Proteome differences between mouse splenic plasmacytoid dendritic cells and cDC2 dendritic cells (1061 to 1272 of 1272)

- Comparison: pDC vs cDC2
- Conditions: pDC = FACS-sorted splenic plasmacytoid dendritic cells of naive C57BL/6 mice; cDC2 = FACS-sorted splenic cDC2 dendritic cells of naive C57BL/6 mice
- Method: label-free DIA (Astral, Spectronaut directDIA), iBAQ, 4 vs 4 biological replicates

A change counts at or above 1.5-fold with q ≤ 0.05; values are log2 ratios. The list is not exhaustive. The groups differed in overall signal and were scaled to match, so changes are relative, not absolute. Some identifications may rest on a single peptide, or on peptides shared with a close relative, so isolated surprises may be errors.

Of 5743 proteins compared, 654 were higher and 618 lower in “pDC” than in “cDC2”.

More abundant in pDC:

| Symbol | Accession | Description | Log2 fold change | Same direction in |
| --- | --- | --- | --- | --- |
| Acads | Q07417 | Short-chain specific acyl-CoA dehydrogenase, mitochondrial | +0.8 | 4/4 |
| Mnt | O08789 | Max-binding protein MNT | +0.8 | 4/4 |
| Cnpy3 | Q9DAU1 | Protein canopy homolog 3 | +0.7 | 4/4 |
| Emc1 | Q8C7X2 | ER membrane protein complex subunit 1 | +0.7 | 4/4 |
| Ssx2ip | Q8VC66 | Afadin- and alpha-actinin-binding protein | +0.7 | 4/4 |
| Cisd1 | Q91WS0 | CDGSH iron-sulfur domain-containing protein 1 | +0.7 | 4/4 |
| Sigmar1 | O55242 | Sigma non-opioid intracellular receptor 1 | +0.7 | 4/4 |
| Tgfb1 | P04202 | Transforming growth factor beta-1 proprotein | +0.7 | 4/4 |
| Denr | Q9CQJ6 | Density-regulated protein | +0.7 | 4/4 |
| Usp11 | Q99K46 | Ubiquitin carboxyl-terminal hydrolase 11 | +0.7 | 4/4 |
| Hbs1l | Q69ZS7 | HBS1-like protein | +0.7 | 4/4 |
| Prkcsh | O08795 | Glucosidase 2 subunit beta | +0.7 | 4/4 |
| Snd1 | Q78PY7 | Staphylococcal nuclease domain-containing protein 1 | +0.7 | 4/4 |
| Ppp1r9b | Q6R891 | Neurabin-2 | +0.7 | 4/4 |
| Bles03 | Q8VD62 | UPF0696 protein C11orf68 homolog | +0.7 | 4/4 |
| Rbm47 | Q91WT8 | RNA-binding protein 47 | +0.7 | 4/4 |
| Sdhaf1 | Q3U276 | Succinate dehydrogenase assembly factor 1, mitochondrial | +0.7 | 4/4 |
| Edem3 | Q2HXL6 | ER degradation-enhancing alpha-mannosidase-like protein 3 | +0.7 | 4/4 |
| Ubxn6 | Q99PL6 | UBX domain-containing protein 6 | +0.7 | 4/4 |
| Slc15a4 | Q91W98 | Solute carrier family 15 member 4 | +0.7 | 4/4 |
| Morf4l2 | Q9R0Q4 | Mortality factor 4-like protein 2 | +0.7 | 4/4 |
| Ccdc90b | Q8C3X2 | Coiled-coil domain-containing protein 90B, mitochondrial | +0.7 | 4/4 |
| Ergic2 | Q9CR89 | Endoplasmic reticulum-Golgi intermediate compartment protein 2 | +0.7 | 4/4 |
| Ssr4 | Q62186 | Translocon-associated protein subunit delta | +0.7 | 4/4 |
| Sec16a | E9QAT4 | Protein transport protein Sec16A | +0.7 | 4/4 |
| Lman2 | Q9DBH5 | Vesicular integral-membrane protein VIP36 | +0.7 | 4/4 |
| Emc2 | Q9CRD2 | ER membrane protein complex subunit 2 | +0.7 | 4/4 |
| Pura | P42669 | Transcriptional activator protein Pur-alpha | +0.7 | 4/4 |
| Lzic | Q8K3C3 | Protein LZIC | +0.7 | 4/4 |
| Dnajb14 | Q149L6 | DnaJ homolog subfamily B member 14 | +0.7 | 4/4 |
| Skap2 | Q3UND0 | Src kinase-associated phosphoprotein 2 | +0.7 | 4/4 |
| Phgdh | Q61753 | D-3-phosphoglycerate dehydrogenase | +0.7 | 4/4 |
| Phb1 | P67778 | Prohibitin 1 | +0.7 | 4/4 |
| Hmgn5 | Q9JL35 | High mobility group nucleosome-binding domain-containing protein 5 | +0.7 | 4/4 |
| Aldh1b1 | Q9CZS1 | Aldehyde dehydrogenase X, mitochondrial | +0.7 | 4/4 |
| Ccdc117 | Q6PB51 | Coiled-coil domain-containing protein 117 | +0.7 | 4/4 |
| Hspa5 | P20029 | Endoplasmic reticulum chaperone BiP | +0.7 | 4/4 |
| Cpne3 | Q8BT60 | Copine-3 | +0.7 | 4/4 |
| Fahd2a | Q3TC72 | Oxaloacetate tautomerase Fahd2a, mitochondrial | +0.7 | 4/4 |
| Pdia6 | Q922R8 | Protein disulfide-isomerase A6 | +0.7 | 4/4 |
| Tbl2 | Q9R099 | Transducin beta-like protein 2 | +0.7 | 4/4 |
| Gpx1 | P11352 | Glutathione peroxidase 1 | +0.7 | 4/4 |
| Egln1 | Q91YE3 | Egl nine homolog 1 | +0.7 | 4/4 |
| Ap4s1 | Q9WVL1 | AP-4 complex subunit sigma-1 | +0.7 | 4/4 |
| Zcchc10 | Q9CX48 | Zinc finger CCHC domain-containing protein 10 | +0.7 | 3/3 |
| Haao | Q78JT3 | 3-hydroxyanthranilate 3,4-dioxygenase | +0.7 | 4/4 |
| Spcs2 | Q9CYN2 | Signal peptidase complex subunit 2 | +0.7 | 4/4 |
| Ddt | O35215 | D-dopachrome decarboxylase | +0.7 | 4/4 |
| Sec63 | Q8VHE0 | Translocation protein SEC63 homolog | +0.7 | 4/4 |
| Copg1 | Q9QZE5 | Coatomer subunit gamma-1 | +0.7 | 4/4 |
| Erp44 | Q9D1Q6 | Endoplasmic reticulum resident protein 44 | +0.7 | 4/4 |
| Phf2 | Q9WTU0 | Lysine-specific demethylase PHF2 | +0.7 | 4/4 |
| Rcsd1 | Q3UZA1 | CapZ-interacting protein | +0.7 | 4/4 |
| Tmem11 | Q8BK08 | Transmembrane protein 11, mitochondrial | +0.7 | 4/4 |
| Card11 | Q8CIS0 | Caspase recruitment domain-containing protein 11 | +0.7 | 4/4 |
| Mydgf | Q9CPT4 | Myeloid-derived growth factor | +0.7 | 4/4 |
| Ube2l3 | P68037 | Ubiquitin-conjugating enzyme E2 L3 | +0.7 | 4/4 |
| Rcn2 | Q8BP92 | Reticulocalbin-2 | +0.7 | 4/4 |
| Arb2a | Q3TNH5 | Cotranscriptional regulator ARB2A | +0.7 | 4/4 |
| Zdhhc13 | Q9CWU2 | Palmitoyltransferase ZDHHC13 | +0.7 | 4/4 |
| Hspbap1 | Q8BK58 | HSPB1-associated protein 1 | +0.7 | 4/4 |
| Stambp | Q9CQ26 | STAM-binding protein | +0.7 | 4/4 |
| H2-T23 | P06339 | H-2 class I histocompatibility antigen, D-37 alpha chain | +0.7 | 4/4 |
| Atp13a1 | Q9EPE9 | Endoplasmic reticulum transmembrane helix translocase | +0.7 | 4/4 |
| Akr1e2 | Q9DCT1 | 1,5-anhydro-D-fructose reductase | +0.7 | 4/4 |
| Ybx1 | P62960 | Y-box-binding protein 1 | +0.7 | 4/4 |
| Diaph1 | O08808 | Protein diaphanous homolog 1 | +0.7 | 4/4 |
| Nme1 | P15532 | Nucleoside diphosphate kinase A | +0.7 | 4/4 |
| Ncf1 | Q09014 | Neutrophil cytosol factor 1 | +0.7 | 4/4 |
| Fyb1 | O35601 | FYN-binding protein 1 | +0.7 | 4/4 |
| P4hb | P09103 | Protein disulfide-isomerase | +0.7 | 4/4 |
| Rgs18 | Q99PG4 | Regulator of G-protein signaling 18 | +0.7 | 4/4 |
| Calr | P14211 | Calreticulin | +0.7 | 4/4 |
| Yif1a | Q91XB7 | Protein YIF1A | +0.7 | 4/4 |
| Ctss | O70370 | Cathepsin S | +0.7 | 4/4 |
| Wdfy1 | E9Q4P1 | WD repeat and FYVE domain-containing protein 1 | +0.7 | 4/4 |
| Fth1 | P09528 | Ferritin heavy chain | +0.7 | 4/4 |
| Coro2a | Q8C0P5 | Coronin-2A | +0.6 | 4/4 |
| Slc9a7 | Q8BLV3 | Sodium/hydrogen exchanger 7 | +0.6 | 4/4 |
| Map7d1 | A2AJI0 | MAP7 domain-containing protein 1 | +0.6 | 4/4 |
| Lrpap1 | P55302 | Alpha-2-macroglobulin receptor-associated protein | +0.6 | 4/4 |
| Asb6 | Q91ZU1 | Ankyrin repeat and SOCS box protein 6 | +0.6 | 4/4 |
| Ywhae | P62259 | 14-3-3 protein epsilon | +0.6 | 4/4 |
| Mgat1 | P27808 | Alpha-1,3-mannosyl-glycoprotein 2-beta-N-acetylglucosaminyltransferase | +0.6 | 4/4 |
| Snap29 | Q9ERB0 | Synaptosomal-associated protein 29 | +0.6 | 4/4 |
| Chchd6 | Q91VN4 | MICOS complex subunit Mic25 | +0.6 | 4/4 |
| Slc12a9 | Q99MR3 | Solute carrier family 12 member 9 | +0.6 | 4/4 |
| Necap2 | Q9D1J1 | Adaptin ear-binding coat-associated protein 2 | +0.6 | 4/4 |
| Atad1 | Q9D5T0 | Outer mitochondrial transmembrane helix translocase | +0.6 | 4/4 |
| Paip1 | Q8VE62 | Polyadenylate-binding protein-interacting protein 1 | +0.6 | 4/4 |
| Ssr1 | Q9CY50 | Translocon-associated protein subunit alpha | +0.6 | 4/4 |
| Ppp5c | Q60676 | Serine/threonine-protein phosphatase 5 | +0.6 | 4/4 |
| Tbca | P48428 | Tubulin-specific chaperone A | +0.6 | 4/4 |
| Ccdc43 | Q9CR29 | Coiled-coil domain-containing protein 43 | +0.6 | 4/4 |
| Fgr | P14234 | Tyrosine-protein kinase Fgr | +0.6 | 4/4 |
| Prkcd | P28867 | Protein kinase C delta type | +0.6 | 4/4 |
| Slc25a13 | Q9QXX4 | Electrogenic aspartate/glutamate antiporter SLC25A13, mitochondrial | +0.6 | 4/4 |
| Canx | P35564 | Calnexin | +0.6 | 4/4 |
| Srp19 | Q9D7A6 | Signal recognition particle 19 kDa protein | +0.6 | 4/4 |
| Ddost | O54734 | Dolichyl-diphosphooligosaccharide--protein glycosyltransferase 48 kDa subunit | +0.6 | 4/4 |
| Dnajb11 | Q99KV1 | DnaJ homolog subfamily B member 11 | +0.6 | 4/4 |
| Cmas | Q99KK2 | N-acylneuraminate cytidylyltransferase | +0.6 | 4/4 |
| Lancl1 | O89112 | Glutathione S-transferase LANCL1 | +0.6 | 4/4 |
| Clybl | Q8R4N0 | Citramalyl-CoA lyase, mitochondrial | +0.6 | 4/4 |
| Q8K039 | Q8K039 | Uncharacterized protein KIAA1143 homolog | +0.6 | 4/4 |
| Myo5a | Q99104 | Unconventional myosin-Va | +0.6 | 4/4 |
| Blmh | Q8R016 | Bleomycin hydrolase | +0.6 | 4/4 |
| Scpep1 | Q920A5 | Retinoid-inducible serine carboxypeptidase | +0.6 | 4/4 |
| Srp54 | P14576 | Signal recognition particle subunit SRP54 | +0.6 | 4/4 |
| Acap1 | Q8K2H4 | Arf-GAP with coiled-coil, ANK repeat and PH domain-containing protein 1 | +0.6 | 4/4 |
| Slc25a24 | Q8BMD8 | Mitochondrial adenyl nucleotide antiporter SLC25A24 | +0.6 | 4/4 |
| Dnajc11 | Q5U458 | DnaJ homolog subfamily C member 11 | +0.6 | 4/4 |
| Cdk6 | Q64261 | Cyclin-dependent kinase 6 | +0.6 | 4/4 |
| Dync1li2 | Q6PDL0 | Cytoplasmic dynein 1 light intermediate chain 2 | +0.6 | 4/4 |
| Mia3 | Q8BI84 | Transport and Golgi organization protein 1 homolog | +0.6 | 4/4 |
| Nucks1 | Q80XU3 | Nuclear ubiquitous casein and cyclin-dependent kinase substrate 1 | +0.6 | 4/4 |
| Tmem160 | Q9D938 | Transmembrane protein 160 | +0.6 | 4/4 |
| Hook3 | Q8BUK6 | Protein Hook homolog 3 | +0.6 | 4/4 |
| Pgam2 | O70250 | Phosphoglycerate mutase 2 | +0.6 | 4/4 |
| Fyco1 | Q8VDC1 | FYVE and coiled-coil domain-containing protein 1 | +0.6 | 4/4 |
| Tmed5 | Q9CXE7 | Transmembrane emp24 domain-containing protein 5 | +0.6 | 4/4 |
| Bnip1 | Q6QD59 | Vesicle transport protein SEC20 | +0.6 | 4/4 |
| Fgfr1op2 | Q9CRA9 | FGFR1 oncogene partner 2 homolog | +0.6 | 4/4 |
| Osbp | Q3B7Z2 | Oxysterol-binding protein 1 | +0.6 | 4/4 |
| Tmem260 | Q8BMD6 | Protein O-mannosyl-transferase TMEM260 | +0.6 | 4/4 |
| Lrch3 | Q8BVU0 | DISP complex protein LRCH3 | +0.6 | 4/4 |
| Glrx3 | Q9CQM9 | Glutaredoxin-3 | +0.6 | 4/4 |
| Fbxo6 | Q9QZN4 | F-box only protein 6 | +0.6 | 4/4 |
| Cds2 | Q99L43 | Phosphatidate cytidylyltransferase 2 | +0.6 | 4/4 |
| Slk | O54988 | STE20-like serine/threonine-protein kinase | +0.6 | 4/4 |
| Pdia3 | P27773 | Protein disulfide-isomerase A3 | +0.6 | 4/4 |
| Ptrh2 | Q8R2Y8 | Peptidyl-tRNA hydrolase 2, mitochondrial | +0.6 | 4/4 |
| Hdlbp | Q8VDJ3 | Vigilin | +0.6 | 4/4 |

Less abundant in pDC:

| Gene name | Accession | Protein name | Log2 fold change | Same direction in |
| --- | --- | --- | --- | --- |
| Hprt1 | P00493 | Hypoxanthine-guanine phosphoribosyltransferase | -0.7 | 4/4 |
| Bin1 | O08539 | Myc box-dependent-interacting protein 1 | -0.7 | 4/4 |
| Rras | P10833 | Ras-related protein R-Ras | -0.7 | 4/4 |
| Bpgm | P15327 | Bisphosphoglycerate mutase | -0.7 | 4/4 |
| Rbm34 | Q8C5L7 | RNA-binding protein 34 | -0.7 | 4/4 |
| Atxn10 | P28658 | Ataxin-10 | -0.7 | 4/4 |
| Ugdh | O70475 | UDP-glucose 6-dehydrogenase | -0.7 | 4/4 |
| Tmem209 | Q8BRG8 | Transmembrane protein 209 | -0.7 | 4/4 |
| Paxip1 | Q6NZQ4 | PAX-interacting protein 1 | -0.7 | 4/4 |
| Fgd3 | O88842 | FYVE, RhoGEF and PH domain-containing protein 3 | -0.7 | 4/4 |
| Rp2 | Q9EPK2 | Protein XRP2 | -0.7 | 4/4 |
| Bax | Q07813 | Apoptosis regulator BAX | -0.7 | 4/4 |
| Prkdc | P97313 | DNA-dependent protein kinase catalytic subunit | -0.7 | 4/4 |
| Soat1 | Q61263 | Sterol O-acyltransferase 1 | -0.7 | 4/4 |
| Entpd1 | P55772 | Ectonucleoside triphosphate diphosphohydrolase 1 | -0.7 | 4/4 |
| Chd1 | P40201 | Chromodomain-helicase-DNA-binding protein 1 | -0.7 | 4/4 |
| Riok3 | Q9DBU3 | Serine/threonine-protein kinase RIO3 | -0.7 | 3/3 |
| Smpd4 | Q6ZPR5 | Sphingomyelin phosphodiesterase 4 | -0.7 | 4/4 |
| Cdyl2 | Q9D5D8 | Chromodomain Y-like protein 2 | -0.7 | 4/4 |
| Rab8b | P61028 | Ras-related protein Rab-8B | -0.7 | 4/4 |
| Bicra | F8VPZ9 | BRD4-interacting chromatin-remodeling complex-associated protein | -0.7 | 4/4 |
| Nup188 | Q6ZQH8 | Nucleoporin NUP188 | -0.7 | 4/4 |
| Hltf | Q6PCN7 | Helicase-like transcription factor | -0.7 | 4/4 |
| Pcna | P17918 | Proliferating cell nuclear antigen | -0.7 | 4/4 |
| Znf865 | Q3U3I9 | Zinc finger protein 865 | -0.7 | 4/4 |
| Ddx50 | Q99MJ9 | ATP-dependent RNA helicase DDX50 | -0.7 | 4/4 |
| Vav3 | Q9R0C8 | Guanine nucleotide exchange factor VAV3 | -0.7 | 4/4 |
| Plcg1 | Q62077 | 1-phosphatidylinositol 4,5-bisphosphate phosphodiesterase gamma-1 | -0.7 | 4/4 |
| Rps23 | P62267 | Small ribosomal subunit protein uS12 | -0.7 | 4/4 |
| Nt5c2 | Q3V1L4 | Cytosolic purine 5'-nucleotidase | -0.7 | 4/4 |
| Dock11 | A2AF47 | Dedicator of cytokinesis protein 11 | -0.7 | 4/4 |
| Rrp8 | Q9DB85 | Ribosomal RNA-processing protein 8 | -0.6 | 4/4 |
| Gtpbp4 | Q99ME9 | GTP-binding protein 4 | -0.6 | 4/4 |
| Trim34a | Q99PP6 | E3 ubiquitin-protein ligase TRIM34A | -0.6 | 4/4 |
| Ap1s2 | Q9DB50 | AP-1 complex subunit sigma-2 | -0.6 | 4/4 |
| Ipo8 | Q7TMY7 | Importin-8 | -0.6 | 4/4 |
| Plekha1 | Q8BUL6 | Pleckstrin homology domain-containing family A member 1 | -0.6 | 4/4 |
| Alcam | Q61490 | CD166 antigen | -0.6 | 4/4 |
| Dtx3l | Q3UIR3 | E3 ubiquitin-protein ligase DTX3L | -0.6 | 4/4 |
| Nsmce1 | Q9D720 | Non-structural maintenance of chromosomes element 1 homolog | -0.6 | 4/4 |
| Naa40 | Q8VE10 | N-alpha-acetyltransferase 40 | -0.6 | 4/4 |
| Ganc | Q8BVW0 | Neutral alpha-glucosidase C | -0.6 | 4/4 |
| Samhd1 | Q60710 | Deoxynucleoside triphosphate triphosphohydrolase SAMHD1 | -0.6 | 4/4 |
| Pdk1 | Q8BFP9 | [Pyruvate dehydrogenase (acetyl-transferring)] kinase isozyme 1, mitochondrial | -0.6 | 4/4 |
| Mrps18a | Q99N85 | Large ribosomal subunit protein mL66 | -0.6 | 4/4 |
| Map3k7 | Q62073 | Mitogen-activated protein kinase kinase kinase 7 | -0.6 | 4/4 |
| Nfatc2 | Q60591 | Nuclear factor of activated T-cells, cytoplasmic 2 | -0.6 | 4/4 |
| Ptpn2 | Q06180 | Tyrosine-protein phosphatase non-receptor type 2 | -0.6 | 4/4 |
| Zmynd8 | Q3U1M7 | Q3U1Zinc finger, MYND-type containing 8 | -0.6 | 4/4 |
| Nfx1 | B1AY10 | Transcriptional repressor NF-X1 | -0.6 | 4/4 |
| Kdm3b | Q6ZPY7 | Lysine-specific demethylase 3B | -0.6 | 4/4 |
| Akt2 | Q60823 | RAC-beta serine/threonine-protein kinase | -0.6 | 4/4 |
| Surf6 | P70279 | Surfeit locus protein 6 | -0.6 | 4/4 |
| Rfc2 | Q9WUK4 | Replication factor C subunit 2 | -0.6 | 4/4 |
| Mospd2 | Q9CWP6 | Motile sperm domain-containing protein 2 | -0.6 | 4/4 |
| Babam2 | Q8K3W0 | BRISC and BRCA1-A complex member 2 | -0.6 | 4/4 |
| Ywhah | P68510 | 14-3-3 protein eta | -0.6 | 4/4 |
| Nop9 | Q8BMC4 | Nucleolar protein 9 | -0.6 | 4/4 |
| Mybbp1a | Q7TPV4 | Myb-binding protein 1A | -0.6 | 4/4 |
| Tuba1c | P68373 | Tubulin alpha-1C chain | -0.6 | 4/4 |
| Psd4 | Q8BLR5 | PH and SEC7 domain-containing protein 4 | -0.6 | 4/4 |
| Nop16 | Q9CPT5 | Nucleolar protein 16 | -0.6 | 4/4 |
| Ca2 | P00920 | Carbonic anhydrase 2 | -0.6 | 4/4 |
| Rabgef1 | Q9JM13 | Rab5 GDP/GTP exchange factor | -0.6 | 4/4 |
| Diaph2 | O70566 | Protein diaphanous homolog 2 | -0.6 | 4/4 |
| Pcid2 | Q8BFV2 | PCI domain-containing protein 2 | -0.6 | 4/4 |
| Casp1 | P29452 | Caspase-1 | -0.6 | 4/4 |
| Ppp4r1 | Q8K2V1 | Serine/threonine-protein phosphatase 4 regulatory subunit 1 | -0.6 | 4/4 |
| Psat1 | Q99K85 | Phosphoserine aminotransferase | -0.6 | 4/4 |
| Ehmt2 | Q9Z148 | Histone-lysine N-methyltransferase EHMT2 | -0.6 | 4/4 |
| Hps5 | P59438 | BLOC-2 complex member HPS5 | -0.6 | 4/4 |
| Gm12250 | Q0GUM3 | Interferon-gamma-inducible GTPase 10 | -0.6 | 4/4 |
| Pum3 | Q8BKS9 | Pumilio homolog 3 | -0.6 | 4/4 |
| Ncor2 | Q9WU42 | Nuclear receptor corepressor 2 | -0.6 | 4/4 |
| Elovl5 | Q8BHI7 | Very long chain fatty acid elongase 5 | -0.6 | 4/4 |
| Csnk1d | Q9DC28 | Casein kinase I isoform delta | -0.6 | 4/4 |
| Tceanc2 | Q8R2M0 | Transcription elongation factor A N-terminal and central domain-containing protein 2 | -0.6 | 4/4 |
| Ppp4r3b | Q922R5 | Serine/threonine-protein phosphatase 4 regulatory subunit 3B | -0.6 | 4/4 |
| Pnp | P23492 | Purine nucleoside phosphorylase | -0.6 | 4/4 |